SERPINA3-6 – Serpin A3-6, Bos taurus

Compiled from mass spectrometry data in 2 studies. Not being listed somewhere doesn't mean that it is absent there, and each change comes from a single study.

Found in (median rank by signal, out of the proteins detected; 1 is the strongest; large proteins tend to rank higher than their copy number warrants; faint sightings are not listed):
  yogurt (microbial community with Bos taurus)	no. 290 of 580 (1 study)
  sour cream (microbial community with Bos taurus)	no. 260 of 400 (1 study)

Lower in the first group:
  small extracellular vesicles isolated by ultracentrifugation from foetal bovine serum | heat inactivation after EV depletion vs no heat inactivation | 4.3× (n=3)
  small extracellular vesicles isolated by ultracentrifugation from foetal bovine serum | heat inactivation after EV depletion vs heat inactivation before EV depletion | 6.8× (n=3)